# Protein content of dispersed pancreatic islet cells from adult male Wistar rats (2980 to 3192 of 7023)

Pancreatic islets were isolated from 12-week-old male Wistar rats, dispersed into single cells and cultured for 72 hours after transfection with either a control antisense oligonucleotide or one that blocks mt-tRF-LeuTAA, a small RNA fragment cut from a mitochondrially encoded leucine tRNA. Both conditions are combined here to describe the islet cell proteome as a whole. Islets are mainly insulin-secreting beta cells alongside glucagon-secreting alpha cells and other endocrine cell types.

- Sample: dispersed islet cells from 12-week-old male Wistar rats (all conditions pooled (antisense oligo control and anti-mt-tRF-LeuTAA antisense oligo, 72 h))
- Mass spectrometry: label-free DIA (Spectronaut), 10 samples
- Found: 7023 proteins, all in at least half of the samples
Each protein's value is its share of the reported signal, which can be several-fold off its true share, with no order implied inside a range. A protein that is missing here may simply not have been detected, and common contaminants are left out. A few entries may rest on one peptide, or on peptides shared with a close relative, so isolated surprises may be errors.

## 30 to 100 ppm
- Adck5
- Arid1b
- Atp4a
- Cars2
- Cplx2
- Cpsf7
- Cstf1
- Ddah2
- Dnajb12
- Dnajc2
- Fmo5
- Gprasp1
- Hdgfl3
- Lcmt1
- Lnpk
- Mast4
- Mbd2
- Mcat
- Mre11
- Nubp2
- Nup85
- Ocrl
- Pex14
- Pggt1b
- Phyh
- Plekhb2
- Plrg1
- Ppfibp1
- Rasa1
- Rbm15
- Samhd1
- Sirt2
- Sirt5
- Smarcb1
- Sparc
- Tdrkh
- Thnsl1
- Traf3
- Tsc1
- Ubl3
- Vkorc1l1
- Zc3h14

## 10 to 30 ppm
- Abcb7
- Adam9
- Adprhl2
- Akap10
- Amdhd2
- Ankhd1
- Ankrd28
- Arhgap5
- Ash2l
- Aspn
- Aspscr1
- Bccip
- Bsg
- Btf3
- C1galt1c1
- C4bpa
- Cab39
- Camk1
- Casp7
- Cav1
- Ccdc91
- Cdk5
- Cfdp1
- Chmp2a
- Chmp3
- Chmp5
- Chordc1
- Ciao2b
- Clybl
- Cnnm2
- Commd10
- Commd9
- Cryz
- Csrp2
- D3ZSF3 Peptidyl-prolyl cis-trans isomerase
- Dcaf7
- Dctn6
- Dip2c
- Dnajc10
- Dtx3l
- Edc3
- Eif2d
- Emc4
- Exoc1
- Fam120b
- Fam135a
- Fbn1
- Fcgbp
- Fcsk
- Fdxr
- Fen1
- Fgb
- Foxk1
- Gabarapl2
- Ggct
- Gigyf2
- Glce
- Gpr158
- Gstk1
- Gtf3c2
- Gyg1
- H1-1
- Heatr1
- Herc2
- Hexim1
- Hpgd
- Hpx
- Inpp5b
- Iscu
- Itpk1
- Lactb
- Lancl2
- Larp7
- Lclat1
- Lin7a
- LOC100910130
- LOC108352348
- LOC688286
- Lyplal1
- Lzic
- M0R7I5 Uncharacterized protein
- Mad1l1
- Mat1a
- Mcrip1
- Mpdu1
- Mroh1
- Mrpl45
- Mrpl53
- Mrpl58
- Mrps7
- Msra
- Mtmr6
- Myl9
- Naa16
- Nars2
- Naxd
- Nckipsd
- Ncoa5
- Nf1
- Npdc1
- Nr3c1
- Nudt2
- Osbpl9
- Oxsm
- P4htm
- Pabpn1
- Parn
- Parp4
- Pars2
- Pclo
- Pdx1
- Pex5l
- Plg
- Plpp1
- Ppip5k2
- Ppp2r5a
- Ppp6r2
- Rab4b
- Rab9b
- Rabgef1
- Ranbp3
- Rbck1
- Rdh14
- Renbp
- Ric8a
- Riok3
- Rnf31
- Rpap3
- Rps6ka4
- RT1-CE7
- Sdc4
- Sec61g
- Sh3bgrl3
- Sipa1l1
- Slc27a1
- Snrpa
- Snrpe
- Sord
- Spg21
- Spint1
- Sptbn2
- Sptlc1
- Sptlc2
- Stag2
- Stambp
- Stx17
- Tatdn1
- Tax1bp1
- Tbc1d4
- Tbcel
- Tcof1
- Them6
- Thy1
- Tinagl1
- Tle3
- Tmem106b
- Tmlhe
- Top2a
- Trappc4
- Trim72
- Ttyh2
- Tusc3
- Txnrd2
- Vps13a
- Vps16
- Wbp11
- Xrn1
- Zfp330
- Znrd2
- Zpr1
- Zranb2